== Bpgm Bisphosphoglycerate mutase in Mus musculus [P15327] ==

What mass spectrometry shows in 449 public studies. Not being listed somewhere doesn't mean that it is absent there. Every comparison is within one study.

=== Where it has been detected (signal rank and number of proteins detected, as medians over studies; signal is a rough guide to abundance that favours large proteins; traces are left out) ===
  late 1-cell embryo  #14 of 5200 (2 studies, 12 to 15)
  late 2-cell embryo  #14 of 5200 (2 studies, 11 to 16)
  MII oocytes  #24 of 3800 (4 studies, 11 to 190)
  germinal vesicle oocytes  #30 of 3800 (2 studies, 27 to 32)
  8-cell embryo  #22 of 1900 (4 studies, 12 to 27)
  morula  #24 of 2400 (4 studies, 13 to 35)
  2-cell embryo  #24 of 1800 (2 studies, 20 to 27)
  1-cell embryo  #24 of 2000 (2 studies, 23 to 26)
  full-grown oocytes  #31 of 3200 (2 studies, 26 to 36)
  mini-oocytes  #43 of 6000 (1 study)
  4-cell embryo  #23 of 1700 (4 studies, 13 to 32)
  metaphase II oocytes  #26 of 1600 (1 study)
  blastocyst  #57 of 4200 (5 studies, 35 to 690)
  oocytes  #62 of 1700 (8 studies, middle half 39 to 83)
  reticulocytes  #140 of 2000 (1 study)
  oocytes and preimplantation embryos  #160 of 2600 (1 study)
  sperm  #400 of 4200 (3 studies, 290 to 1100)
  femur  #500 of 6200 (1 study)
  forearm bone  #610 of 6400 (1 study)
  pelvis  #620 of 6100 (1 study)
  rectus femoris muscle  #440 of 2700 (1 study)
  calvaria  #600 of 4600 (1 study)
  neuroblastoma tumor  #820 of 8200 (2 studies, 390 to 1200)
  lung  #660 of 5000 (21 studies, middle half 360 to 1200)
  preosteoclasts  #700 of 5600 (1 study)
  left ventricle  #710 of 4700 (6 studies, 540 to 1300)
  visceral adipose tissue  #820 of 6300 (2 studies, 580 to 1100)
  epididymal white adipose tissue  #720 of 4800 (5 studies, 300 to 1200)
  spleen  #890 of 7000 (10 studies, middle half 320 to 980)
  subcutaneous white adipose tissue  #830 of 6100 (3 studies, 790 to 1500)
  blood serum  #320 of 840 (3 studies, 230 to 480)
  subcutaneous adipose tissue  #880 of 6200 (2 studies, 570 to 1200)
  gastrocnemius muscle  #650 of 3100 (6 studies, 410 to 1200)
  bone marrow  #610 of 2600 (5 studies, 250 to 700)
  prostate  #680 of 3100 (2 studies, 580 to 770)
  small mesenteric artery  #400 of 1100 (1 study)
  brown adipose tissue  #770 of 3800 (12 studies, middle half 650 to 1300)
  aorta  #660 of 2800 (6 studies, 280 to 1700)
  cerebrospinal fluid  #450 of 1300 (2 studies, 440 to 460)
  right atrium  #960 of 5500 (2 studies, 360 to 1600)
  blood basophils  #800 of 3700 (1 study)
  circle of Willis  #830 of 4000 (1 study)
  blood plasma  #380 of 840 (10 studies, middle half 290 to 440)
  blood plasma (Mus musculus with Candida albicans)  #290 of 450 (1 study)
  right ventricle  #950 of 4800 (4 studies, 420 to 2200)
  adipose tissue  #1100 of 6500 (1 study)
  muscle  #830 of 3500 (2 studies, 620 to 1000)
  left atrium  #1000 of 5300 (2 studies, 460 to 1600)
  skeletal muscle  #850 of 3200 (16 studies, middle half 680 to 1000)
  colon tuft cells  #440 of 830 (1 study)
  intestinal crypts  #970 of 4100 (1 study)
  ascites  #590 of 1500 (2 studies, 570 to 610)
  tendon  #960 of 3600 (1 study)
  gonadal adipose tissue  #1300 of 6400 (1 study)
  lens fiber cells  #790 of 2300 (1 study)
  spinal cord  #980 of 3400 (4 studies, 810 to 1200)
  heart  #1000 of 3400 (33 studies, middle half 690 to 1300)
  heart left ventricle  #960 of 2900 (7 studies, 830 to 1500)
  cecal contents (microbial community with Mus musculus)  #780 of 1800 (1 study)
  heart infarct border zone  #990 of 2900 (1 study)
  gonadal white adipose tissue  #590 of 1000 (1 study)
  quadriceps muscle  #1000 of 3100 (3 studies, 940 to 1100)
  triceps brachii muscle  #830 of 2000 (1 study)
  soleus muscle  #1300 of 4500 (6 studies, 780 to 1700)
  feces (microbial community with Mus musculus)  #520 of 750 (1 study)
  extensor digitorum longus muscle  #1100 of 3400 (2 studies, 1100 to 1200)
  kidney  #1500 of 5200 (23 studies, middle half 1200 to 2600)
  hypothalamus  #1600 of 6000 (7 studies, 1300 to 4600)
  submandibular gland  #1300 of 3900 (1 study)
  middle cerebral artery  #680 of 1100 (1 study)
  kidney cortex  #880 of 1800 (1 study)
  synovial fluid  #940 of 2000 (1 study)
  ovary  #1800 of 6900 (2 studies, 970 to 2600)
  nucleus accumbens  #1600 of 5400 (1 study)
  tibialis anterior muscle  #970 of 2000 (3 studies, 780 to 1400)
  muscle-tendon junction  #1300 of 3400 (1 study)
  diaphragm  #1700 of 6100 (1 study)
  thoracic aorta  #2000 of 7900 (1 study)
  sciatic nerve  #1900 of 6700 (4 studies, 1600 to 3400)
  testis  #1700 of 5500 (8 studies, middle half 1500 to 3200)
  cerebral microvessels  #1100 of 2300 (1 study)
  Hepa 1-6 cells  #1800 of 6100 (2 studies, 1700 to 1900)
  blood myeloid cells  #1800 of 6000 (1 study)
  cochlea  #850 of 1300 (1 study)
  round spermatids  #1900 of 6100 (2 studies, 1700 to 2100)
  sublingual gland  #1500 of 3900 (1 study)
  gonadal white adipocytes  #2300 of 7600 (1 study)
  liver  #1900 of 5200 (63 studies, middle half 1500 to 2200)
  small intestine  #2200 of 6900 (1 study)
  pancreatic ductal adenocarcinoma xenograft (Homo sapiens with Mus musculus)  #1400 of 2800 (1 study)
  hepatoma cells  #2500 of 8600 (1 study)
  lens  #1600 of 3000 (2 studies, 1300 to 1800)
  pancreas  #2400 of 7400 (2 studies, 2400 to 2500)
  cardiac outflow tract  #2300 of 6200 (1 study)
  intestine  #2600 of 7600 (3 studies, 1400 to 2700)
  pancreatic cancer cells  #2500 of 7100 (1 study)
  spinal cord stem cell cultures  #2100 of 4900 (1 study)
  brain  #2300 of 5800 (32 studies, middle half 1900 to 2800)
  midbrain  #2100 of 5100 (1 study)
  cerebellum  #2300 of 5700 (8 studies, middle half 1900 to 3500)
  brain endothelial cells  #1600 of 3000 (4 studies, 330 to 2900)
  brainstem  #2200 of 5000 (2 studies, 1400 to 2900)
  posterior presomitic mesoderm  #2600 of 7400 (1 study)
  peripheral nerve  #1700 of 2900 (1 study)
  thymus  #2800 of 7900 (2 studies, 2600 to 3000)
  cultured hippocampal neurons  #2100 of 4400 (1 study)
  stomach  #2800 of 7700 (3 studies, 2800 to 3800)
  cerebral cortex  #2400 of 5600 (10 studies, middle half 2000 to 2800)
  colon (Mus musculus with Citrobacter rodentium)  #2300 of 4700 (1 study)
  mammary xenograft tumor (Homo sapiens with Mus musculus)  #3100 of 8100 (1 study)
  peritoneal mast cells  #2300 of 4700 (1 study)
  embryo head  #3000 of 7400 (1 study)
  thalamus  #3200 of 8800 (1 study)
  lung tumor  #2500 of 5000 (2 studies, 1400 to 3500)
  prefrontal cortex  #2800 of 6200 (3 studies, 1800 to 3600)
  cultured microglia  #2900 of 7000 (1 study)
  corpus callosum  #2500 of 5100 (2 studies, 2200 to 2800)
  cardiomyocytes  #2600 of 5500 (1 study)
  anterior presomitic mesoderm  #3100 of 7500 (1 study)
  hippocampus  #2500 of 4900 (25 studies, middle half 2100 to 3100)
  forepaw  #2100 of 3500 (1 study)
  splenic red pulp macrophages  #2900 of 6400 (1 study)
  cortex  #2700 of 5400 (2 studies, 2500 to 2800)
  γδT17 cells  #2800 of 6100 (1 study)
  cortical cultures  #2400 of 4200 (1 study)
  neural retina  #2700 of 5300 (1 study)
  striatum  #2800 of 5700 (7 studies, 2300 to 4200)
  retina  #2700 of 5400 (6 studies, 1600 to 2900)
  colon epithelial cells  #3100 of 6800 (3 studies, 3000 to 4400)
  cortical cultures (Mus musculus with Human alphaherpesvirus 1)  #2400 of 4100 (1 study)
  olfactory bulb  #2700 of 5200 (2 studies, 1900 to 3600)
  dorsal root ganglion  #3400 of 7900 (3 studies, 1800 to 3500)
  peritoneal exudate cells  #2600 of 4700 (1 study)
  neocortex  #2700 of 5100 (1 study)
  embryonic fibroblasts  #3500 of 7900 (4 studies, 740 to 4500)
  primary neurons  #3700 of 9200 (1 study)
  B16-F10 cells  #3400 of 7400 (1 study)
  embryonic cerebral cortex  #3100 of 6200 (2 studies, 2100 to 4100)
  cortical neurons  #3700 of 8600 (1 study)
  naive CD4+ T cells  #2700 of 4500 (1 study)
  Paneth cells (Mus musculus with Salmonella enterica)  #2700 of 4600 (1 study)
  intestinal epithelial cells  #3400 of 7300 (1 study)
  glomerulus  #2700 of 4400 (2 studies, 910 to 4400)
  forebrain  #3500 of 7600 (1 study)
  astrocytes  #3200 of 6200 (1 study)
  microglia  #3300 of 6700 (4 studies, 1000 to 4000)
  somites  #3600 of 7500 (1 study)
  back skin  #2500 of 3600 (1 study)
  Paneth cells  #2900 of 4600 (1 study)
  frontal cortex  #3100 of 5400 (2 studies, 2800 to 3400)
  iKras PDAC cells  #3100 of 5100 (1 study)
  paw skin  #3600 of 6900 (2 studies, 3400 to 3800)
  colon  #3800 of 7500 (5 studies, 580 to 5100)
  pancreatic islets  #3800 of 7200 (4 studies, 2500 to 5100)
  neural progenitor cells  #3600 of 6300 (1 study)
  pancreatic cancer organoids  #3200 of 5100 (1 study)
  ileum  #3600 of 6100 (1 study)
  activated CD4+ T cells  #3100 of 4600 (2 studies, 3000 to 3300)
  glomeruli  #4700 of 9700 (1 study)
  spermatocytes  #4000 of 7000 (1 study)
  cortical astrocytes  #3900 of 6500 (1 study)
  large intestine  #4200 of 7300 (1 study)
  IMG microglial cells  #4500 of 8100 (1 study)
  lung adenocarcinoma cells  #3700 of 5500 (1 study)
  Th17 cells  #4000 of 6000 (1 study)
  C2C12 cells  #4400 of 7200 (1 study)
  distal colon  #4000 of 6000 (1 study)
  lung fibroblasts  #4400 of 7100 (1 study)
  hippocampal neurons  #4600 of 8000 (1 study)
  proximal colon  #4100 of 5900 (1 study)
  hippocampal graft (Homo sapiens with Mus musculus)  #4600 of 7600 (1 study)
  kidney tubules  #4300 of 6600 (1 study)
  CD8+ T cells  #4700 of 7400 (2 studies, 4500 to 4800)
  CD4+ T cells  #4900 of 7600 (2 studies, 4400 to 5400)
  MIN6 cells  #5200 of 8300 (1 study)
  NIH-3T3 cells  #4800 of 6800 (1 study)

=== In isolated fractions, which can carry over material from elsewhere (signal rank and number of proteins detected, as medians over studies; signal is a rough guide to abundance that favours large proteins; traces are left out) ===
  lung, nuclear extract  #390 of 7400 (1 study)
  bone marrow neutrophils, neutrophil extracellular traps (Mus musculus with SFTS virus)  #450 of 4200 (1 study)
  lung, soluble fraction  #320 of 1900 (1 study)
  lung, insoluble fraction  #410 of 2000 (1 study)
  gonadal white adipocytes, culture medium  #840 of 6900 (1 study)
  hippocampus, cytosol  #980 of 7800 (1 study)
  heart left ventricle, soluble fraction  #770 of 3800 (1 study)
  cerebral cortex, cytosol  #1200 of 8200 (1 study)
  gastrocnemius muscle, soluble fraction  #1200 of 4300 (1 study)
  kidney, nuclear extract  #1500 of 7200 (1 study)
  cerebral cortex, synaptosomes  #1900 of 8100 (1 study)
  brain microvessels, microvascular fragments  #2100 of 9100 (1 study)
  liver, cytoplasm  #1900 of 6600 (1 study)
  hippocampus, synaptosomes  #2400 of 8100 (1 study)

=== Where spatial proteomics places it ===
  cytoplasm  liver

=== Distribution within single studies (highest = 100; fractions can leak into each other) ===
  8-cell embryo 100, 4-cell embryo 99, 2-cell embryo 87, morula 73, down to blastocyst 24
  spleen 100, lung 86, cerebellum 67, telencephalon 56, down to skeletal muscle 46
  lung 100, spleen 2, kidney 1, thymus 1
  4-cell embryo 100, late 2-cell embryo 94, late 1-cell embryo 93, morula 84, down to blastocyst 26
  microglia 100, cultured microglia 14, BV-2 cells 1
  kidney 100, liver 84, brain 46
  lung 100, heart 99, skeletal muscle 79, bone marrow 76, down to large intestine 8
  sciatic nerve 100, dorsal spinal cord 69, dorsal root ganglion 48, paw skin 36
  fractions of neural stem cells: cytosol 100, whole 54, nucleus 10

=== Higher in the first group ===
  TLR9 ligand added vs none, in wild-type B cells stimulated with anti-IgM and anti-CD40 — splenic CD23+ B cells from mice, purified and stimulated in vitro — 3.2x (n=4)
  TLR9 ligand added vs none, in Rock1 knockout B cells stimulated with anti-IgM and anti-CD40 — splenic CD23+ B cells from mice, purified and stimulated in vitro — 3x (n=4)
  5 days after Trypanosoma brucei brucei infection vs before infection, in control Black mice — blood plasma of C57BL/6 (Black) mice — 3.3x (n=4)
  5 days after Trypanosoma brucei brucei infection vs before infection, in haptoglobin-knockout mice — blood plasma of haptoglobin-knockout mice — 7.2x (n=4)
  12 weeks high-fat diet vs chow diet, in wild type — brown adipose tissue of mice — 1.5x (n=4)
  differentiated enterocyte-like state (Wnt inhibition with IWP-2) vs crypt-like state (Wnt stimulation with CHIR99021) — mini-gut organoids grown from mouse Lgr5+ intestinal stem cells in Matrigel — 3.8x (n=3)
  differentiated (Wnt inhibition, IWP-2) vs crypt-like (Wnt stimulation, CHIR99021) — mini-gut organoids grown in Matrigel from mouse Lgr5+ intestinal stem cells — 3.8x (n=3)
  postnatal day 30 vs postnatal day 1, wild type — whole lenses of postnatal day 30 C57BL/6J mice vs whole lenses of postnatal day 1 C57BL/6J mice — 1.7x (n=3)
  450 mOsm/l medium vs 350 mOsm/l control, both at 37 °C — quiescent primary lung fibroblasts from mice, grown to confluence in culture — 1.4x (n=2)
  rd10 (vehicle-treated) vs normal C57BL/6J — neural retina of mice at postnatal day 18 — 1.5x (n=4)
  postnatal day 5 vs day 2 — oocytes isolated from mouse ovaries — 5.1x (n=6)
  postnatal day 15 vs day 10 — oocytes isolated from mouse ovaries — 3.4x (n=6)
  round spermatids vs late diplotene spermatocytes — sorted male germ cells from mouse testis — 1.6x (n=3)
  4 weeks vs 1 week of age — spleen of C57BL/6J mice — 2.9x (n=10)
  cold (5 °C) vs thermoneutral (30 °C), 3 weeks — subcutaneous white adipose tissue of male C57BL/6J mice — 1.6x (n=5)

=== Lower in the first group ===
  high-fat diet vs regular chow diet, 6 months — aorta of Ldlr-deficient mice — 2.2x (n=4)
  LPS and IL-4 (24 h) vs naive — CD19+ B cells sorted from lymph nodes of adult C57BL/6 mice — quantified only in naive (n=3)
  anti-IgM (40 h) vs naive — B cells purified from lymph nodes of adult C57BL/6 mice — quantified only in naive (n=3)
  anti-IgM + anti-CD40 (40 h) vs naive — B cells purified from lymph nodes of adult C57BL/6 mice — quantified only in naive (n=3)
  blastocyst vs full-grown oocyte — blastocysts from C57BL/6J female x PWK/PhJ male mice, cultured in vitro from 8-cell embryos vs full-grown oocytes of C57BL/6J female mice — 3.7x (n=2)
  mTOR inhibitor (5 days) vs normal E4.5 — single pre-implantation mouse embryos — 5.9x (n=4)
  12 days after Trypanosoma brucei brucei infection vs before infection, in control Black mice — blood plasma of C57BL/6 (Black) mice — 3.5x (n=3)
  12 days after Trypanosoma brucei brucei infection vs before infection, in haptoglobin-knockout mice — blood plasma of haptoglobin-knockout mice — 2.8x (n=3)
  adenine-induced chronic kidney disease vs control diet, both vehicle-treated — blood serum of adult male C57BL/6JCrl mice — 1.7x (n=5)
  Compound 27 Elovl1 inhibitor (7 days) vs vehicle — membrane fraction of bone marrow cells from INR leukemic mice co-cultured with bone marrow endothelial cells — 1.5x (n=3)
  Zbed6 knockout vs wild type — C2C12 mouse myoblast cells — 1.7x
  CD3/CD28 stimulation for 48 h vs not stimulated, Foxk1 knockout — CD8+ T cells from wild-type mice — 1.8x (n=4)
  neonatal vs normal-hearing adult — cochleae of male BALB/c mice vs cochleae of adult male BALB/c mice — quantified only in Normal adult (n=3)
  Elp3 knockout vs control, both with 50 nM rapamycin — mouse EPP2 pancreatic cancer cells with doxycycline-induced Cas9 — 1.7x (n=5)
  50 nM rapamycin (40 h) vs DMSO in Ctu1 knockout cells — mouse EPP2 pancreatic cancer cells with doxycycline-induced Cas9 — 1.5x (n=5)
  50 nM rapamycin (40 h) vs DMSO in Elp3 knockout cells — mouse EPP2 pancreatic cancer cells with doxycycline-induced Cas9 — 1.9x (n=5)
  medium from Atg7 knockout adipocytes vs medium from wild type adipocytes, both on high-fat diet — medium conditioned for 24 h by gonadal white adipose tissue adipocytes from high-fat-diet-fed mice — 3.2x (n=4)
  AAV wild-type Rbm20 vs PBS, in wild-type mice — hearts of mice — 1.4x (n=4)
  wild-type Citrobacter rodentium infection vs uninfected — intestinal epithelial cells isolated from the colon of mice — 1.3x (n=2)
  Slc6a6 (TauT) knockout vs wild type — Lin-negative leukemia stem cells sorted from spleens of leukemic mice — 1.9x (n=5)
  hepatocyte Tsc1 knockout vs wild type — livers of adult female mice after 24 h fasting — 1.8x (n=4)
  hepatocyte Tsc1 knockout with RagA GTP vs wild type — livers of adult female mice after 24 h fasting — 3x (n=4)
  bleomycin-induced fibrosis at day 28 vs healthy day 0 — lung tissue of mice — 2x (n=4)
  low arginine vs normal arginine medium, both with DMSO — mouse MBEC4 brain microvascular endothelial cells — 1.5x (n=3)
  APP NL-G-F knock-in vs wild type, 12 months old — CD11b-positive microglia isolated from cerebrum of mice — 1.8x (n=3)
  4F mini-oocytes (day 21) vs in vivo fully grown oocytes — oocyte-like cells (mini-oocytes) induced in culture from mouse embryonic stem cells vs fully grown oocytes collected from ovaries of mice — 3.3x (n=3)
  8F mini-oocytes (day 21) vs in vivo fully grown oocytes — oocyte-like cells (mini-oocytes) induced in culture from mouse embryonic stem cells vs fully grown oocytes collected from ovaries of mice — 4x (n=3)
  24 h 2D culture of primary hepatocytes vs whole liver — primary hepatocytes isolated from liver of adult male C57BL/6NTac mice and 2D-cultured vs liver of adult male C57BL/6NTac mice — quantified only in Liver (n=8)
  zygotene vs leptotene spermatocytes — sorted male germ cells from mouse testis — 1.7x (n=3)
  human aromatase overexpression (AROM+) vs wild type — testis of 11-month-old male mice — 1.7x (n=3)
  Mov10l1 conditional knockout vs littermate control — testes of adult mice — 2.1x (n=5)

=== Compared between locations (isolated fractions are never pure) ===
  cTECs vs mTECs — Mus musculus — 1.6x lower (n=3)
  kidney vs brain — Mus musculus — 2.1x higher (n=2)
  kidney vs liver, ZT4 — Mus musculus nuclear extract — 3x higher (n=3)
  kidney vs liver, ZT7 — Mus musculus nuclear extract — 2.1x higher (n=3)
  liver vs brain — Mus musculus — 1.8x higher (n=2)
  lung vs kidney — Mus musculus — 49x higher (n=3)
  lung vs liver, ZT7 — Mus musculus nuclear extract — 19x higher (n=3)
  lung vs liver, ZT10 — Mus musculus nuclear extract — 4.8x higher (n=3)
  nucleus vs whole cell input — mouse neural stem cells — 5.5x lower (n=4)
  nucleus vs cytosol — mouse neural stem cells — 10x lower (n=4)
  pDC vs cDC2 — Mus musculus — 1.6x lower (n=4)
  somites vs anterior PSM at timepoint 2 — Mus musculus — 1.6x lower (n=4)